Danio rerio tmx4 – Zgc:112303 [Q4KMD4]

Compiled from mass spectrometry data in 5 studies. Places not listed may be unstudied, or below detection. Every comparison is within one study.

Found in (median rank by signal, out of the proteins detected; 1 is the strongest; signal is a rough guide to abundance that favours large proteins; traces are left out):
- PAC2 cells; rank 2300 of 6400 (1 study)
- larva; rank 2800 of 6000 (1 study)
- atrium; rank 2800 of 5300 (1 study)
- ventricle; rank 2700 of 5000 (1 study)
- larval trunk; rank 3200 of 5700 (1 study)
- liver; rank 3200 of 5200 (1 study)

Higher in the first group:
- zebrafish PAC2 embryonic cell line cultured cells | day 28 (late stationary phase) vs day 4 (early exponential phase) | 1.7-fold (n=3)
- zebrafish PAC2 embryonic cell line cultured cells | day 18 (early stationary phase) vs day 7 (mid-exponential phase) | 1.6-fold (n=3)